**CIS3 – Cell wall mannoprotein CIS3, Saccharomyces cerevisiae**

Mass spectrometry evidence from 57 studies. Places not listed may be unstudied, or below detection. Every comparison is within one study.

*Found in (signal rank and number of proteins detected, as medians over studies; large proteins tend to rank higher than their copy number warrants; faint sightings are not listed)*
cultured cells — #910 of 3600 (51 studies, middle half 610 to 1500)

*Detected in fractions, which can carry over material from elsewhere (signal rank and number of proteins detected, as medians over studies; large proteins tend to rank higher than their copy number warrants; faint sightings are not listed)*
cultured cells, nucleus — #260 of 3300 (1 study)
cultured cells, 24,000 g pellet — #480 of 3400 (1 study)
cultured cells, 12,000 g pellet — #530 of 3600 (1 study)
cultured cells, mitochondria — #560 of 4100 (1 study)
cultured cells, vacuoles — #450 of 2000 (1 study)
cultured cells, 6,000 g pellet — #1000 of 4000 (1 study)

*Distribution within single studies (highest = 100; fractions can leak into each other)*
fractions of cultured cells: whole 100, crude membranes 15, carbonate-washed membranes 5, ER membranes, Rtn1 immunoisolation 2
fractions of cultured cells: 50 kDa filter retentate 100, 30 kDa filter retentate 60, 100 kDa filter retentate 18
fractions of cultured cells: 12,000 g pellet 100, 24,000 g pellet 98, 6,000 g pellet 55, 1,000 g pellet 44, down to cytosol 17

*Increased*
tunicamycin (4 h) vs untreated, in wild-type Saccharomyces cerevisiae cells grown in SCD medium: 2.5x (n=4)
tunicamycin (2 h) vs untreated, in wild-type Saccharomyces cerevisiae cells grown in SCD medium: 1.9x (n=4)
rpn4 deletion vs wild type, both untreated, in wild-type Saccharomyces cerevisiae cells grown in SCD medium: 2x (n=4)
42 °C for 60 min vs 25 °C, Hsf1-depleted Msn2/4-deleted cells, in Saccharomyces cerevisiae cells: 2.5x (n=3)
Hsf1 depletion with Msn2/Msn4 deletion vs wild type, at 37 °C for 60 min, in Saccharomyces cerevisiae cells: 1.6x (n=3)
Hsf1 depletion with Msn2/Msn4 deletion vs wild type, at 42 °C for 60 min, in Saccharomyces cerevisiae cells: 2.2x (n=3)
42 °C for 30 min vs 25 °C, Hsf1-depleted Msn2/4-deleted cells, in Saccharomyces cerevisiae anchor-away strain cells: 1.8x (n=3)
nocodazole mitotic arrest (90 min) vs early S-phase (30 min) after release from G1, in W303 Saccharomyces cerevisiae cells synchronized in G1 with alpha factor and released: 1.4x (n=3)
8 mM DTT (2 h) vs untreated, in whole-cell homogenate of Saccharomyces cerevisiae (strain SSY122) cells grown in SCD medium: 9.1x (n=3)
2 ug/ml tunicamycin (3 h) vs untreated, in whole-cell homogenate of Saccharomyces cerevisiae (strain SSY122) cells grown in SCD medium: 2.8x (n=3)
vps1 deletion vs wild type, in vacuoles isolated from Saccharomyces cerevisiae cells: 2.7x (n=3)

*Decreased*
Zeocin vs untreated, in wild-type cells, in chromatin fraction of alpha-factor G1-arrested Saccharomyces cerevisiae cells: 1.8x (n=3)
2 h glycerol at 37°C vs glucose, wild type, in Saccharomyces cerevisiae BY4741 cells: 4.1x (n=4)
oleate vs glucose as carbon source, in whole cells of Saccharomyces cerevisiae strain BY4741: 1.9x (n=4)
prior heat shock vs no heat shock, 1 h glucose starvation with antimycin A, in haploid Saccharomyces cerevisiae cells grown in SCD medium: 1.8x (n=4)